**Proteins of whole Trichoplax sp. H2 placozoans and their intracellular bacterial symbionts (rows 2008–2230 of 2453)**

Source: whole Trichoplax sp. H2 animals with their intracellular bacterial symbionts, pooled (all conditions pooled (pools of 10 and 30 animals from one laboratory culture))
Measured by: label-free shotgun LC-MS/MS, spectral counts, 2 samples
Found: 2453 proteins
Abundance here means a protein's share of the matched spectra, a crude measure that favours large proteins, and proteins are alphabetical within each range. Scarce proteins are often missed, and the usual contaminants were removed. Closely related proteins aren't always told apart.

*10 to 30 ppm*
Katanin p60 ATPase-containing subunit A1 (KATNA1); Katanin p80 WD40 repeat-containing subunit B1 (KATNB1); U6 snRNA-associated Sm-like protein LSm5 (LSM5); NADH-ubiquinone oxidoreductase chain 1 (nad1); Thioredoxin-like fold domain-containing protein (TRIADDRAFT_11855); DnaJ homolog subfamily C member 2 (TRIADDRAFT_12520); Uncharacterized protein (TRIADDRAFT_15835); THO complex subunit 1 (TRIADDRAFT_1612); RRM domain-containing protein (TRIADDRAFT_17518); HD/PDEase domain-containing protein (TRIADDRAFT_18236); Importin N-terminal domain-containing protein (TRIADDRAFT_18952); DNA-directed RNA polymerase subunit (TRIADDRAFT_19600).
J domain-containing protein (TRIADDRAFT_19620); Uncharacterized protein (TRIADDRAFT_19638); Intraflagellar transport protein 81 homolog (TRIADDRAFT_19806); Glyoxylate reductase/hydroxypyruvate reductase (TRIADDRAFT_19940); Glutaminyl-peptide cyclotransferase (TRIADDRAFT_20276); deoxyhypusine synthase (TRIADDRAFT_20912); Translin (TRIADDRAFT_20923); Adenylosuccinate lyase (TRIADDRAFT_20946); NEK6-subfamily protein kinase (TRIADDRAFT_21160); Mitochondrial-processing peptidase subunit alpha (TRIADDRAFT_21554); Peflin (TRIADDRAFT_21717); Pre-mRNA processing factor 4 (PRP4)-like domain-containing protein (TRIADDRAFT_21736).
Fe2OG dioxygenase domain-containing protein (TRIADDRAFT_21825); Suppressor of forked domain-containing protein (TRIADDRAFT_21977); C2 domain-containing protein (TRIADDRAFT_22183); Protein PTHB1 (TRIADDRAFT_22294); Serine-threonine kinase receptor-associated protein (TRIADDRAFT_22326); non-specific serine/threonine protein kinase (TRIADDRAFT_22371); Lanosterol 14-alpha demethylase (TRIADDRAFT_22681); 1-phosphatidylinositol-5-phosphate 4-kinase (TRIADDRAFT_22804); Transformation/transcription domain-associated protein (TRIADDRAFT_23101); RNA helicase (TRIADDRAFT_23405); CP-type G domain-containing protein (TRIADDRAFT_23415); Adenine phosphoribosyltransferase (TRIADDRAFT_23778).
Gamma-aminobutyric acid type B receptor subunit 2 (TRIADDRAFT_24350); Ras-related protein Rab-43 (TRIADDRAFT_24368); WASH complex subunit 4 (TRIADDRAFT_24562); Cullin family profile domain-containing protein (TRIADDRAFT_24582); Dolichyl-phosphate beta-glucosyltransferase (TRIADDRAFT_25674); BTB domain-containing protein (TRIADDRAFT_25991); Alanine--glyoxylate aminotransferase (TRIADDRAFT_26208); Peptidase S1 domain-containing protein (TRIADDRAFT_26286); Mitochondrial import inner membrane translocase subunit (TRIADDRAFT_26324); Ubiquitin-like protein 5 (TRIADDRAFT_26397); Uncharacterized protein (TRIADDRAFT_26453); Beta-catenin-interacting ICAT domain-containing protein (TRIADDRAFT_27286).
EML-like second beta-propeller domain-containing protein (TRIADDRAFT_27651); Uroporphyrinogen decarboxylase (TRIADDRAFT_27704); Caspase 3 (TRIADDRAFT_27764); ZZ-type domain-containing protein (TRIADDRAFT_27823); Spliceosome-associated protein CWC27 homolog (TRIADDRAFT_27830); GYF domain-containing protein (TRIADDRAFT_28719); VPS35 endosomal protein-sorting factor-like (TRIADDRAFT_28863); Transcription factor CBF/NF-Y/archaeal histone domain-containing protein (TRIADDRAFT_28921); WD repeat-containing protein 63 (TRIADDRAFT_29120); Cytochrome P450 (TRIADDRAFT_29528); Nucleoporin NSP1-like C-terminal domain-containing protein (TRIADDRAFT_29876); Dynein axonemal assembly factor 10 (TRIADDRAFT_30155).
Ribosomal RNA small subunit methyltransferase NEP1 (TRIADDRAFT_30169); Nudix hydrolase domain-containing protein (TRIADDRAFT_30196); Trafficking protein particle complex subunit 11 (TRIADDRAFT_30200); COMM domain-containing protein (TRIADDRAFT_30907); SWI/SNF complex subunit SMARCC2 (TRIADDRAFT_31063); Amine oxidase (TRIADDRAFT_31591); Cytochrome c oxidase assembly factor 5 (TRIADDRAFT_31742); U6 snRNA-associated Sm-like protein LSm6 (TRIADDRAFT_31943); Metallo-beta-lactamase domain-containing protein (TRIADDRAFT_31980); Ubiquitin-like-conjugating enzyme ATG3 (TRIADDRAFT_32195); Dynein regulatory complex subunit 2 (TRIADDRAFT_32405); CARD domain-containing protein (TRIADDRAFT_32738).
EGF domain-specific O-linked N-acetylglucosamine transferase (TRIADDRAFT_32818); J domain-containing protein (TRIADDRAFT_32828); Crooked neck-like protein 1 (TRIADDRAFT_33203); pseudouridine 5'-phosphatase (TRIADDRAFT_33235); SRP54-type proteins GTP-binding domain-containing protein (TRIADDRAFT_33282); Caffeoyl-CoA O-methyltransferase (TRIADDRAFT_33799); CHCH domain-containing protein (TRIADDRAFT_34521); Serine incorporator (TRIADDRAFT_36263); Uncharacterized protein (TRIADDRAFT_36890); Uncharacterized protein (TRIADDRAFT_37477); Cupin-like domain-containing protein (TRIADDRAFT_37563); Cyclin-like domain-containing protein (TRIADDRAFT_37896).
Phosphoserine aminotransferase (TRIADDRAFT_38236); Tubulin gamma chain (TRIADDRAFT_49610); 1,4-alpha-glucan branching enzyme (TRIADDRAFT_49690); Uncharacterized protein (TRIADDRAFT_49927); alanine transaminase (TRIADDRAFT_50189); Macro domain-containing protein (TRIADDRAFT_50221); Pirin (TRIADDRAFT_50332); Uridine kinase (TRIADDRAFT_50478); Cilia- and flagella-associated protein 206 (TRIADDRAFT_50604); Amino acid transporter (TRIADDRAFT_50710); Carboxypeptidase (TRIADDRAFT_51073); Probable D-lactate dehydrogenase, mitochondrial (TRIADDRAFT_51388).
N-terminal acetyltransferase B complex subunit NAA25 homolog (TRIADDRAFT_51608); Centromere/kinetochore protein zw10 homolog (TRIADDRAFT_51689); Small-subunit processome Utp12 domain-containing protein (TRIADDRAFT_51818); Low molecular weight phosphotyrosine protein phosphatase (TRIADDRAFT_51967); PDZ domain-containing protein (TRIADDRAFT_52022); Protein polybromo-1 (TRIADDRAFT_52108); Dymeclin (TRIADDRAFT_52367); CCR4-NOT transcription complex subunit 10 (TRIADDRAFT_52629); Pre-rRNA-processing protein TSR1 homolog (TRIADDRAFT_527); MAGUK p55 subfamily member 5 (TRIADDRAFT_52734); THUMP domain-containing protein (TRIADDRAFT_52935); Ribosome biogenesis regulatory protein (TRIADDRAFT_52982).
Wbp11/ELF5/Saf1 N-terminal domain-containing protein (TRIADDRAFT_53057); BING4 C-terminal domain-containing protein (TRIADDRAFT_53071); Ciliary microtubule inner protein 2A-C-like domain-containing protein (TRIADDRAFT_53148); peptide-methionine (S)-S-oxide reductase (TRIADDRAFT_53202); STING ER exit protein (TRIADDRAFT_53219); Uncharacterized protein (TRIADDRAFT_53339); CAP-Gly domain-containing protein (TRIADDRAFT_53386); RING-type domain-containing protein (TRIADDRAFT_53391); Histone acetyltransferase type B catalytic subunit (TRIADDRAFT_53567); Nucleolar protein 11 (TRIADDRAFT_53635); RRM domain-containing protein (TRIADDRAFT_53710); Prolyl 4-hydroxylase alpha subunit domain-containing protein (TRIADDRAFT_54048).
HP domain-containing protein (TRIADDRAFT_54138); Uncharacterized protein (TRIADDRAFT_54240); F-box domain-containing protein (TRIADDRAFT_54285); JmjC domain-containing protein (TRIADDRAFT_54286); mRNA decay factor PAT1 domain-containing protein (TRIADDRAFT_54328); ADP-ribosylation factor-like protein 15 (TRIADDRAFT_54332); MAGUK p55 subfamily member 7 (TRIADDRAFT_54413); B3/B4 tRNA-binding domain-containing protein (TRIADDRAFT_54414); Ubiquitin-activating enzyme E1 C-terminal domain-containing protein (TRIADDRAFT_54436); Mitochondrial import inner membrane translocase subunit TIM44 (TRIADDRAFT_54556); PDZ domain-containing protein (TRIADDRAFT_54558); Large ribosomal subunit protein bL21m (TRIADDRAFT_54812).
3',5'-cyclic-AMP phosphodiesterase (TRIADDRAFT_54830); BZIP domain-containing protein (TRIADDRAFT_54834); Uncharacterized protein (TRIADDRAFT_55312); PDZ domain-containing protein (TRIADDRAFT_55445); AB hydrolase-1 domain-containing protein (TRIADDRAFT_55453); ERAP1-like C-terminal domain-containing protein (TRIADDRAFT_55466); Large ribosomal subunit protein mL46 (TRIADDRAFT_55493); Uncharacterized protein (TRIADDRAFT_55573); Transmembrane protein 143 (TRIADDRAFT_55781); Amine oxidase domain-containing protein (TRIADDRAFT_55813); Large ribosomal subunit protein uL1 (TRIADDRAFT_55847); Multiple epidermal growth factor-like domains protein 8 (TRIADDRAFT_55971).
Uncharacterized protein (TRIADDRAFT_56074); Intraflagellar transport protein 88 homolog (TRIADDRAFT_56242); Expressed protein (TRIADDRAFT_56247); Transcription initiation factor TFIID subunit 1 (TRIADDRAFT_56340); BSD domain-containing protein (TRIADDRAFT_56522); Ragulator complex protein LAMTOR1 (TRIADDRAFT_56564); Peptidase S1 domain-containing protein (TRIADDRAFT_56854); Uncharacterized protein (TRIADDRAFT_57067); BEACH domain-containing protein (TRIADDRAFT_57150); G domain-containing protein (TRIADDRAFT_57167); Intraflagellar transport protein 20 homolog (TRIADDRAFT_57229); Vacuolar protein sorting-associated protein 33A (TRIADDRAFT_57259).
VWFA domain-containing protein (TRIADDRAFT_57367); MYND-type domain-containing protein (TRIADDRAFT_57374); Uncharacterized protein (TRIADDRAFT_57603); Nuclear pore complex protein Nup153 (TRIADDRAFT_57982); Transmembrane protein 214 (TRIADDRAFT_58240); EF-hand domain-containing protein (TRIADDRAFT_58279); HotDog ACOT-type domain-containing protein (TRIADDRAFT_58305); ApaG domain-containing protein (TRIADDRAFT_58326); EGF-like domain-containing protein (TRIADDRAFT_58343); Uncharacterized protein (TRIADDRAFT_58388); 1-alkyl-2-acetylglycerophosphocholine esterase (TRIADDRAFT_58422); 1-alkyl-2-acetylglycerophosphocholine esterase (TRIADDRAFT_58423).
MMS19 nucleotide excision repair protein (TRIADDRAFT_58598); RNA helicase (TRIADDRAFT_58600); Prominin-like protein (TRIADDRAFT_58605); UBX domain-containing protein (TRIADDRAFT_58970); Elongation factor Tu (TRIADDRAFT_59049); AIP/AIPL N-terminal FKBP-type PPIase domain-containing protein (TRIADDRAFT_59051); Nudix hydrolase domain-containing protein (TRIADDRAFT_59074); GP-PDE domain-containing protein (TRIADDRAFT_59178); Uncharacterized protein (TRIADDRAFT_59188); tRNA (uracil(54)-C(5))-methyltransferase (TRIADDRAFT_59271); ER membrane protein complex subunit 10 (TRIADDRAFT_59427); MAM domain-containing protein (TRIADDRAFT_59471).
Cytochrome P450 (TRIADDRAFT_59488); Group XV phospholipase A2 (TRIADDRAFT_59600); glutathione transferase (TRIADDRAFT_59619); Uncharacterized protein (TRIADDRAFT_59660); THO complex subunit 5 homolog (TRIADDRAFT_59730); SAM domain-containing protein (TRIADDRAFT_59731); Protein arginine N-methyltransferase (TRIADDRAFT_59862); Rho-GAP domain-containing protein (TRIADDRAFT_60097); Ropporin-1-like protein (TRIADDRAFT_60293); Tyrosine-protein phosphatase non-receptor type 23 (TRIADDRAFT_60390); J domain-containing protein (TRIADDRAFT_60480); BAI1-associated protein 3 (TRIADDRAFT_60504).
Mitochondrial outer membrane transport complex Sam37/metaxin N-terminal domain-containing protein (TRIADDRAFT_60591); Fatty acid synthase (TRIADDRAFT_60668); Guanylate-binding protein N-terminal domain-containing protein (TRIADDRAFT_60798); thiopurine S-methyltransferase (TRIADDRAFT_60799); SAM domain-containing protein (TRIADDRAFT_60945); RNA-polymerase II-associated protein 3-like C-terminal domain-containing protein (TRIADDRAFT_61052); Carboxylic ester hydrolase (TRIADDRAFT_61121); RRM domain-containing protein (TRIADDRAFT_61208); Plus3 domain-containing protein (TRIADDRAFT_61226); S1 motif domain-containing protein (TRIADDRAFT_61471); Pyridoxal phosphate homeostasis protein (TRIADDRAFT_61518); N-acetyltransferase domain-containing protein (TRIADDRAFT_61594).
Uncharacterized protein (TRIADDRAFT_61604); DSBA-like thioredoxin domain-containing protein (TRIADDRAFT_61605); RRM domain-containing protein (TRIADDRAFT_61835); Heat shock 70 kDa protein 14 (TRIADDRAFT_61844); Nuclear pore complex protein Nup160 (TRIADDRAFT_61911); CARD domain-containing protein (TRIADDRAFT_62397); Zinc finger ZPR1-type domain-containing protein (TRIADDRAFT_63291); Epoxide hydrolase (TRIADDRAFT_63297); Condensin complex subunit 1 C-terminal domain-containing protein (TRIADDRAFT_63484); Beta-catenin-like protein 1 (TRIADDRAFT_63564); L-dopachrome isomerase (TRIADDRAFT_63671); Pyroglutamyl-peptidase I (TRIADDRAFT_63763).
PHD-type domain-containing protein (TRIADDRAFT_64161); G-protein coupled receptors family 2 profile 2 domain-containing protein (TRIADDRAFT_64227); c-Myc-binding protein (TRIADDRAFT_64311); CHCH domain-containing protein (TRIADDRAFT_64386); IGFBP N-terminal domain-containing protein (TRIADDRAFT_64395); NADH dehydrogenase [ubiquinone] 1 alpha subcomplex subunit 8 (TRIADDRAFT_7491); Filamin (TRIADDRAFT_8960).